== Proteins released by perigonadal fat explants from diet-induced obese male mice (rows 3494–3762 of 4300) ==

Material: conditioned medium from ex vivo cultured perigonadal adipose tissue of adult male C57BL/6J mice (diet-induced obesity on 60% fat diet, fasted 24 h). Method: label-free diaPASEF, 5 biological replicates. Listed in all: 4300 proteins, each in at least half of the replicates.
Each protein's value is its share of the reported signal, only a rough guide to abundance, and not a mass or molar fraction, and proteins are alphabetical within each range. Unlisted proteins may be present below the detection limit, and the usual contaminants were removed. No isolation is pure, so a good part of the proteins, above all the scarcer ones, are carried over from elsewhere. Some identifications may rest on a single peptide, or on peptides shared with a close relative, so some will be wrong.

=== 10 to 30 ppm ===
Adat2 (tRNA-specific adenosine deaminase 2); Anapc5 (Anaphase-promoting complex subunit 5): known location: nucleus and cytoplasm; Apcdd1 (Protein APCDD1): known location: cell membrane; Apoc4 (Apolipoprotein C-IV): known location: secreted; Arhgap45 (Rho GTPase-activating protein 45): known location: cytoplasm and cell projection; Atp2a2 (Sarcoplasmic/endoplasmic reticulum calcium ATPase 2): known location: endoplasmic reticulum and sarcoplasmic reticulum membrane; Atp6v0d1 (V-type proton ATPase subunit d 1): known location: membrane and lysosome; Atxn2 (Ataxin-2): known location: cytoplasm; Aven (Cell death regulator Aven): known location: endomembrane system; Bag2 (BAG family molecular chaperone regulator 2); Bcar3 (Breast cancer anti-estrogen resistance protein 3 homolog): known location: cytoplasm and cell junction; Bloc1s3 (Biogenesis of lysosome-related organelles complex 1 subunit 3): known location: cytoplasm; Bmp2k (BMP-2-inducible protein kinase): known location: nucleus; Cadm3 (Cell adhesion molecule 3): known location: cell membrane and cell junction; Casp9 (Caspase-9); Cbr2 (Carbonyl reductase [NADPH] 2): known location: mitochondrion; Ccdc47 (PAT complex subunit CCDC47): known location: endoplasmic reticulum and rough endoplasmic reticulum membrane; Ccdc50 (Coiled-coil domain-containing protein 50): known location: cytoplasm; Ccndbp1 (Cyclin-D1-binding protein 1): known location: cytoplasm and nucleus; Cd200 (OX-2 membrane glycoprotein): known location: cell membrane; Cd74 (H-2 class II histocompatibility antigen gamma chain): known location: late endosome and lysosome; Cdc23 (Cell division cycle protein 23 homolog); Cdh11 (Cadherin-11): known location: cell membrane; Cdh16 (Cadherin-16): known location: cell membrane; Cdr2 (Cerebellar degeneration-related protein 2); Clic6 (Chloride intracellular channel protein 6): known location: cytoplasm and cell membrane; Cnst (Consortin): known location: cell membrane and Golgi; Cog3 (Conserved oligomeric Golgi complex subunit 3): known location: Golgi; Cog7 (Conserved oligomeric Golgi complex subunit 7): known location: Golgi.
Cox7a2 (Cytochrome c oxidase subunit 7A2, mitochondrial): known location: mitochondrion; Cradd (Death domain-containing protein CRADD): known location: cytoplasm and nucleus; Dcaf11 (DDB1- and CUL4-associated factor 11); Dcun1d3 (DCN1-like protein 3): known location: cell membrane and cytoplasm; Dhrs11 (Dehydrogenase/reductase SDR family member 11): known location: secreted; Dhx9 (ATP-dependent RNA helicase A): known location: nucleus and nucleoplasm; Dkk3 (Dickkopf-related protein 3): known location: secreted; Dnajc2 (DnaJ homolog subfamily C member 2): known location: nucleus and cytoplasm; Dnajc9 (DnaJ homolog subfamily C member 9): known location: nucleus and cytoplasm; Dock5 (Dedicator of cytokinesis protein 5): known location: cytoplasm and cell membrane; Dock7 (Dedicator of cytokinesis protein 7): known location: cell projection and axon; Dph3 (Diphthamide biosynthesis protein 3): known location: cytoplasm and nucleus; Dpm1 (Dolichol-phosphate mannosyltransferase subunit 1): known location: endoplasmic reticulum; Drg2 (Developmentally-regulated GTP-binding protein 2): known location: nucleus and cytoplasm; Dtnbp1 (Dysbindin): known location: cytoplasm and cytoplasmic vesicle membrane; Dtx2 (Probable E3 ubiquitin-protein ligase DTX2): known location: cytoplasm and nucleus; Dtymk (Thymidylate kinase); Efr3a (Protein EFR3 homolog A): known location: cell membrane and cytoplasm; Eif2ak2 (Interferon-induced, double-stranded RNA-activated protein kinase): known location: cytoplasm and nucleus; Emc8 (ER membrane protein complex subunit 8): known location: endoplasmic reticulum; Eml3 (Echinoderm microtubule-associated protein-like 3): known location: cytoplasm and cytoskeleton; Epg5 (Ectopic P granules protein 5 homolog): known location: cytoplasm and perinuclear region; Exoc6b (Exocyst complex component 6B); Faf2 (FAS-associated factor 2): known location: cytoplasm and lipid droplet; Fam20c (Extracellular serine/threonine protein kinase FAM20C): known location: Golgi and secreted; Flot1 (Flotillin-1): known location: cell membrane and endosome; Flt4 (Vascular endothelial growth factor receptor 3): known location: cell membrane and cytoplasm; Fn3krp (Ketosamine-3-kinase); Gask1b (Golgi-associated kinase 1B): known location: Golgi.
Gcat (2-amino-3-ketobutyrate coenzyme A ligase, mitochondrial): known location: mitochondrion and nucleus; Gipc1 (PDZ domain-containing protein GIPC1): known location: cytoplasm and membrane; Gla (Alpha-galactosidase A): known location: lysosome; Gne (Bifunctional UDP-N-acetylglucosamine 2-epimerase/N-acetylmannosamine kinase): known location: cytoplasm and cytosol; Gtf2f1 (General transcription factor IIF subunit 1): known location: nucleus; Gucy1a1 (Guanylate cyclase soluble subunit alpha-1): known location: cytoplasm; Hat1 (Histone acetyltransferase type B catalytic subunit): known location: nucleus and mitochondrion; Hddc3 (Guanosine-3',5'-bis(diphosphate) 3'-pyrophosphohydrolase MESH1); Hpf1 (Histone PARylation factor 1): known location: chromosome and nucleus; Hyi (Putative hydroxypyruvate isomerase); Ighv1-84 (Immunoglobulin heavy variable 1-84); Immt (MICOS complex subunit Mic60): known location: mitochondrion; Jam3 (Junctional adhesion molecule C): known location: cell membrane and cell junction; Kcmf1 (E3 ubiquitin-protein ligase KCMF1): known location: cytoplasm and late endosome; Klc4 (Kinesin light chain 4): known location: cytoplasm and cytoskeleton; Larp4b (La-related protein 4B): known location: cytoplasm and cytosol; Ldlrap1 (Low density lipoprotein receptor adapter protein 1): known location: cytoplasm; Lmod1 (Leiomodin-1): known location: cytoplasm and myofibril; Lrpprc (Leucine-rich PPR motif-containing protein, mitochondrial): known location: mitochondrion and nucleus; Luc7l (Putative RNA-binding protein Luc7-like 1); Luzp1 (Leucine zipper protein 1): known location: cytoplasm and cytoskeleton; Manba (Beta-mannosidase): known location: lysosome; Masp1 (Mannan-binding lectin serine protease 1): known location: secreted; Max (Protein max): known location: nucleus and cell projection; Mcpt1/Mcpt4 (Mast cell protease 1): known location: secreted and cytoplasmic granule; Mier1 (Mesoderm induction early response protein 1): known location: nucleus; Mif4gd (MIF4G domain-containing protein): known location: cytoplasm and nucleus; Minpp1 (Multiple inositol polyphosphate phosphatase 1): known location: endoplasmic reticulum and secreted; Mios (GATOR2 complex protein MIOS): known location: lysosome.
Mlkl (Mixed lineage kinase domain-like protein): known location: cytoplasm and cell membrane; Mrpl1 (Large ribosomal subunit protein uL1m): known location: mitochondrion; Mrps27 (Small ribosomal subunit protein mS27): known location: cytoplasm and mitochondrion; Mthfs (5-formyltetrahydrofolate cyclo-ligase): known location: cytoplasm; Mtmr2 (Phosphatidylinositol-3,5-bisphosphate 3-phosphatase MTMR2): known location: cytoplasm and early endosome membrane; Mtres1 (Mitochondrial transcription rescue factor 1): known location: mitochondrion; Mtx2 (Metaxin-2): known location: mitochondrion; Myd88 (Myeloid differentiation primary response protein MyD88): known location: cytoplasm and nucleus; Myo1f (Unconventional myosin-If); Nf2 (Merlin): known location: cell membrane and cell projection; Nfkb2 (Nuclear factor NF-kappa-B p100 subunit): known location: nucleus and cytoplasm; Nop58 (Nucleolar protein 58): known location: nucleus and nucleolus; Nrk (Nik-related protein kinase); Nup98 (Nuclear pore complex protein Nup98-Nup96): known location: nucleus and nuclear pore complex; Nxf1 (Nuclear RNA export factor 1): known location: nucleus and nucleoplasm; Otud4 (OTU domain-containing protein 4): known location: cytoplasm and nucleus; Pacs1 (Phosphofurin acidic cluster sorting protein 1): known location: Golgi; Pacsin3 (Protein kinase C and casein kinase II substrate protein 3): known location: cytoplasm and cell membrane; Pdlim2 (PDZ and LIM domain protein 2): known location: cytoplasm and cytoskeleton; Pdrg1 (p53 and DNA damage-regulated protein 1): known location: cytoplasm; Peg3 (Paternally-expressed gene 3 protein): known location: nucleus and cytoplasm; Pklr (Pyruvate kinase PKLR); Pla2r1 (Secretory phospholipase A2 receptor): known location: cell membrane and secreted; Plvap (Plasmalemma vesicle-associated protein): known location: cell membrane and membrane; Poglut3 (Protein O-glucosyltransferase 3): known location: endoplasmic reticulum; Ppfia2/Ppfia3 (Liprin-alpha-2): known location: cytoplasm and cell surface; Ppip5k1 (Inositol hexakisphosphate and diphosphoinositol-pentakisphosphate kinase 1): known location: cytoplasm and cytosol; Ppp6r2 (Serine/threonine-protein phosphatase 6 regulatory subunit 2): known location: cytoplasm; Ppwd1 (Peptidylprolyl isomerase domain and WD repeat-containing protein 1): known location: nucleus.
Ptprs (Receptor-type tyrosine-protein phosphatase S): known location: cell membrane and cell projection; R3hcc1 (R3H and coiled-coil domain-containing protein 1); Rab8b (Ras-related protein Rab-8B): known location: cell membrane and cytoplasmic vesicle; Rabif (Guanine nucleotide exchange factor MSS4); Ranbp10 (Ran-binding protein 10): known location: cytoplasm and nucleus; Ranbp2 (E3 SUMO-protein ligase RanBP2): known location: nucleus and nuclear pore complex; Raver1 (Ribonucleoprotein PTB-binding 1): known location: nucleus and cytoplasm; Reck (Reversion-inducing cysteine-rich protein with Kazal motifs): known location: cell membrane; Rmnd5a (E3 ubiquitin-protein ligase RMND5A): known location: nucleus and nucleoplasm; Rnmt (mRNA cap guanine-N(7) methyltransferase): known location: nucleus; Rps6kb1 (Ribosomal protein S6 kinase beta-1): known location: cytoplasm and synapse; Rptor (Regulatory-associated protein of mTOR): known location: cytoplasm and lysosome; Sap18 (Histone deacetylase complex subunit SAP18): known location: nucleus and cytoplasm; Scyl1 (N-terminal kinase-like protein): known location: cytoplasm and cytoskeleton; Selenom (Selenoprotein M): known location: cytoplasm and perinuclear region; Senp8 (Sentrin-specific protease 8); Sestd1 (SEC14 domain and spectrin repeat-containing protein 1); Shc1 (SHC-transforming protein 1): known location: cytoplasm and cell junction; Skt (Sickle tail protein): known location: cytoplasm and cytoskeleton; Slain2 (SLAIN motif-containing protein 2): known location: cytoplasm and cytoskeleton; Slfn5 (Schlafen family member 5); Smarca5 (SWI/SNF-related matrix-associated actin-dependent regulator of chromatin subfamily A member 5): known location: nucleus and chromosome; Smc3 (Structural maintenance of chromosomes protein 3): known location: nucleus and chromosome; Smndc1 (Survival of motor neuron-related-splicing factor 30): known location: nucleus and cajal body; Smtn (Smoothelin): known location: cytoplasm and cytoskeleton; Smug1 (Single-strand selective monofunctional uracil DNA glycosylase): known location: nucleus; Sncb (Beta-synuclein): known location: cytoplasm; Snrpa1 (U2 small nuclear ribonucleoprotein A'): known location: nucleus; Sorbs3 (Vinexin): known location: cell junction and focal adhesion.
Spart (Spartin): known location: cytoplasm and midbody; Src (Proto-oncogene tyrosine-protein kinase Src): known location: cell membrane and mitochondrion; Srrm2 (Serine/arginine repetitive matrix protein 2): known location: nucleus; Srsf10 (Serine/arginine-rich splicing factor 10): known location: nucleus; Stim1 (Stromal interaction molecule 1): known location: cell membrane and endoplasmic reticulum; Supt16h (FACT complex subunit SPT16): known location: nucleus and chromosome; Swi5 (DNA repair protein SWI5 homolog): known location: nucleus; Tbcel (Tubulin-specific chaperone cofactor E-like protein): known location: cytoplasm and cytoskeleton; Tcaf2 (TRPM8 channel-associated factor 2): known location: cell membrane; Tgfb1i1 (Transforming growth factor beta-1-induced transcript 1 protein): known location: cell junction and focal adhesion; Tgfbrap1 (Transforming growth factor-beta receptor-associated protein 1): known location: cytoplasm and early endosome; Thbd (Thrombomodulin): known location: membrane; Tmed2 (Transmembrane emp24 domain-containing protein 2): known location: cytoplasmic vesicle membrane and cytoplasmic vesicle; Tmed8 (Protein TMED8); Toe1 (Target of EGR1 protein 1): known location: nucleus and nucleolus; Tradd (Tumor necrosis factor receptor type 1-associated DEATH domain protein): known location: nucleus and cytoplasm; Trim65 (E3 ubiquitin-protein ligase TRIM65): known location: cytoplasm; Triobp (TRIO and F-actin-binding protein): known location: nucleus and cytoplasm; Tsfm (Elongation factor Ts, mitochondrial): known location: mitochondrion; Ttc27 (Tetratricopeptide repeat protein 27); Tubgcp2 (Gamma-tubulin complex component 2): known location: cytoplasm and cytoskeleton; Ube2w (Ubiquitin-conjugating enzyme E2 W): known location: nucleus; Ubtd2 (Ubiquitin domain-containing protein 2): known location: cytoplasm; Uqcrc1 (Cytochrome b-c1 complex subunit 1, mitochondrial): known location: mitochondrion; Uri1 (Unconventional prefoldin RPB5 interactor): known location: nucleus and cytoplasm; Vhl (von Hippel-Lindau disease tumor suppressor): known location: cytoplasm and cell membrane; Vps4a (Vacuolar protein sorting-associated protein 4A): known location: late endosome membrane and midbody; Wbp11 (WW domain-binding protein 11): known location: nucleus and cytoplasm; Wdr48 (WD repeat-containing protein 48): known location: nucleus and cytoplasm.
Wdr7 (WD repeat-containing protein 7); Ypel5 (Protein yippee-like 5): known location: nucleus and cytoplasm; Zc3hav1 (Zinc finger CCCH-type antiviral protein 1): known location: cytoplasm and nucleus; Zfyve21 (Zinc finger FYVE domain-containing protein 21): known location: cell junction and focal adhesion.

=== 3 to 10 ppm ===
Aarsd1 (Alanyl-tRNA editing protein Aarsd1): known location: cytoplasm; Alg5 (Dolichyl-phosphate beta-glucosyltransferase): known location: endoplasmic reticulum; Anapc13 (Anaphase-promoting complex subunit 13): known location: nucleus; Ankmy2 (Ankyrin repeat and MYND domain-containing protein 2): known location: cell projection and cilium; Apom (Apolipoprotein M): known location: secreted; Appl2 (DCC-interacting protein 13-beta): known location: early endosome membrane and nucleus; Arap1 (Arf-GAP with Rho-GAP domain, ANK repeat and PH domain-containing protein 1): known location: cytoplasm and Golgi; Atad3a (ATPase family AAA domain-containing protein 3A): known location: mitochondrion; Atp5po (ATP synthase peripheral stalk subunit OSCP, mitochondrial): known location: mitochondrion; Atxn7l3b (Ataxin-7-like protein 3B): known location: cytoplasm; B3glct (Beta-1,3-glucosyltransferase): known location: endoplasmic reticulum; Bcas2 (Pre-mRNA-splicing factor SPF27): known location: nucleus and nucleolus; Ccdc9b (Coiled-coil domain-containing protein 9B); Cdh2 (Cadherin-2): known location: cell membrane and sarcolemma; Cdkn2aip (CDKN2A-interacting protein): known location: nucleus and nucleoplasm; Cdo1 (Cysteine dioxygenase type 1); Ceacam1 (Cell adhesion molecule CEACAM1): known location: cell membrane and lateral cell membrane; Cela2a (Chymotrypsin-like elastase family member 2A): known location: secreted; Cep43 (Centrosomal protein 43): known location: cytoplasm and cytoskeleton; Cog1 (Conserved oligomeric Golgi complex subunit 1): known location: Golgi.
Cryzl2 (Quinone oxidoreductase-like protein 2); Ctcf (Transcriptional repressor CTCF): known location: nucleus and nucleoplasm; Ctdsp1 (Carboxy-terminal domain RNA polymerase II polypeptide A small phosphatase 1): known location: nucleus; Cuedc1 (CUE domain-containing protein 1); Cwc15 (Spliceosome-associated protein CWC15 homolog): known location: nucleus; Cyth4 (Cytohesin-4): known location: cell membrane; Ddx21 (Nucleolar RNA helicase 2): known location: nucleus and nucleolus; Dnmt3a (DNA (cytosine-5)-methyltransferase 3A): known location: nucleus and chromosome; Dock11 (Dedicator of cytokinesis protein 11); Dph6 (Diphthine--ammonia ligase); Dpy30 (Protein dpy-30 homolog): known location: nucleus and Golgi; Dynlt3 (Dynein light chain Tctex-type 3): known location: nucleus and cytoplasm; Erbin (Erbin): known location: cell junction and hemidesmosome; Fundc1 (FUN14 domain-containing protein 1): known location: mitochondrion; Fyb1 (FYN-binding protein 1): known location: cytoplasm and nucleus; Gatad2b (Transcriptional repressor p66-beta): known location: nucleus and chromosome; Gcdh (Glutaryl-CoA dehydrogenase, mitochondrial): known location: mitochondrion; Gnb4 (Guanine nucleotide-binding protein subunit beta-4); Golm1 (Golgi membrane protein 1): known location: Golgi; Haao (3-hydroxyanthranilate 3,4-dioxygenase): known location: cytoplasm and cytosol.
Hdac10 (Polyamine deacetylase HDAC10): known location: cytoplasm and nucleus; Hmgcl (Hydroxymethylglutaryl-CoA lyase, mitochondrial): known location: mitochondrion and peroxisome; Ik (Protein Red): known location: nucleus and nucleoplasm; Iqsec1 (IQ motif and SEC7 domain-containing protein 1): known location: cytoplasm and nucleus; Limd1 (LIM domain-containing protein 1): known location: cytoplasm and nucleus; Lyrm4 (LYR motif-containing protein 4): known location: mitochondrion and nucleus; Maco1 (Macoilin): known location: rough endoplasmic reticulum membrane and nucleus; Mak16 (Protein MAK16 homolog): known location: nucleus and nucleolus; Mfap1a/Mfap1b (Microfibrillar-associated protein 1A): known location: nucleus; Mrpl28 (Large ribosomal subunit protein bL28m): known location: mitochondrion; Msrb1 (Methionine-R-sulfoxide reductase B1): known location: cytoplasm and nucleus; Mtmr12 (Myotubularin-related protein 12): known location: cytoplasm and sarcoplasmic reticulum; Napsa (Napsin-A): known location: secreted; Ndufb10 (NADH dehydrogenase [ubiquinone] 1 beta subcomplex subunit 10): known location: mitochondrion; Ndufv3 (NADH dehydrogenase [ubiquinone] flavoprotein 3, mitochondrial): known location: mitochondrion; Nrp2 (Neuropilin-2): known location: membrane; Ntm (Neurotrimin): known location: cell membrane; Nup133 (Nuclear pore complex protein Nup133): known location: nucleus and nuclear pore complex; Pafah1b3 (Platelet-activating factor acetylhydrolase IB subunit alpha1): known location: cytoplasm; Paxx (Protein PAXX): known location: nucleus and chromosome.
Pdzd8 (PDZ domain-containing protein 8): known location: endoplasmic reticulum; Phf5a (PHD finger-like domain-containing protein 5A): known location: nucleus; Pitpnc1 (Cytoplasmic phosphatidylinositol transfer protein 1): known location: cytoplasm and nucleus; Plod3 (Multifunctional procollagen lysine hydroxylase and glycosyltransferase LH3): known location: rough endoplasmic reticulum and endoplasmic reticulum; Plrg1 (Pleiotropic regulator 1): known location: nucleus; Ptprk (Receptor-type tyrosine-protein phosphatase kappa): known location: membrane; Pxk (PX domain-containing protein kinase-like protein): known location: cytoplasm and cell membrane; Rabepk (Rab9 effector protein with kelch motifs): known location: cytoplasm and endosome membrane; Rdh11 (Retinol dehydrogenase 11): known location: endoplasmic reticulum; Rilpl1 (RILP-like protein 1): known location: cytoplasm and cytosol; Rnasel (2-5A-dependent ribonuclease): known location: cytoplasm and mitochondrion; Sbf1 (Myotubularin-related protein 5): known location: cytoplasm and perinuclear region; Scyl3 (Protein-associating with the carboxyl-terminal domain of ezrin): known location: cytoplasm and Golgi; Sdcbp (Syntenin-1): known location: cell junction and focal adhesion; Sec14l1 (SEC14-like protein 1): known location: cytoplasm and Golgi; Sec14l4 (SEC14-like protein 4); Sike1 (Suppressor of IKBKE 1): known location: cytoplasm; Smad2 (Mothers against decapentaplegic homolog 2): known location: cytoplasm and nucleus; Srpk2 (SRSF protein kinase 2): known location: cytoplasm and nucleus; Strn4 (Striatin-4): known location: cytoplasm and membrane.
Tax1bp1 (Tax1-binding protein 1 homolog): known location: cytoplasm and mitochondrion; Tinagl1 (Tubulointerstitial nephritis antigen-like): known location: secreted; Tmem120a (Transmembrane protein 120A): known location: cell membrane and nucleus; Tmem14c (Transmembrane protein 14C): known location: mitochondrion; Tmod2 (Tropomodulin-2): known location: cytoplasm and cytoskeleton; Tstd3 (Thiosulfate sulfurtransferase/rhodanese-like domain-containing protein 3); Vdac1 (Non-selective voltage-gated ion channel VDAC1): known location: mitochondrion and cell membrane; Yrdc (Threonylcarbamoyl-AMP synthase): known location: cytoplasm and mitochondrion; Zfr (Zinc finger RNA-binding protein): known location: nucleus and cytoplasm; Znf326 (DBIRD complex subunit ZNF326): known location: nucleus; Zw10 (Centromere/kinetochore protein zw10 homolog): known location: cytoplasm and endoplasmic reticulum.